## puuB Gamma-glutamylputrescine oxidoreductase in Escherichia coli [P37906]

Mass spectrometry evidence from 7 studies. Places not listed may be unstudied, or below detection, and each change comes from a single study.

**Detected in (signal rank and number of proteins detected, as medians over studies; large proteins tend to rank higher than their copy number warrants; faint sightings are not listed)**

* biofilm | #1700 of 2500 (1 study)

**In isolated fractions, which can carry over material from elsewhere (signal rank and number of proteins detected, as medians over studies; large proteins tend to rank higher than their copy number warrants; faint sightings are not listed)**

* cultured cells, insoluble fraction | #320 of 1900 (1 study)

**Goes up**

* Escherichia coli K-12 MG1655 cells grown in MOPS glucose minimal medium; aerobic vs anaerobic growth, wild type: 27-fold (n=3)

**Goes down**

* Escherichia coli cells; pta mutant vs wild type: quantified only in wild type (n=3)
* Escherichia coli K-12 cells; editing-deficient IleRS vs wild-type IleRS, both with clpB deletion and valine added: 4.8-fold (n=4)
* Escherichia coli K-12 cells; editing-deficient IleRS vs wild-type IleRS, both with clpB deletion and norvaline added: 13-fold (n=4)
* Escherichia coli K-12 cells; valine added vs no addition, editing-deficient IleRS with clpB deletion: 6.2-fold (n=4)
* Escherichia coli K-12 cells; norvaline added vs no addition, editing-deficient IleRS with clpB deletion: 3.6-fold (n=4)
* Escherichia coli K-12 cells; norvaline added vs no addition, editing-deficient IleRS: 3.7-fold (n=4)
* Escherichia coli K-12 MG1655 cells grown in MOPS glucose minimal medium; fur deletion vs wild type, aerobic growth: 5.5-fold (n=3)
* Escherichia coli BLR(DE3) cells grown in Luria Bertani broth; stationary phase (22 h) vs exponential phase (3 h): 7.1-fold (n=5)
* Escherichia coli BW25113 cells grown in Mueller Hinton broth, exponential phase; tolC ybjP double deletion vs wild type, exponential phase: quantified only in WT exponential (n=3)
* Escherichia coli BW25113 cells grown in Mueller Hinton broth, stationary phase; tolC ybjP double deletion vs wild type, stationary phase: quantified only in WT stationary (n=3)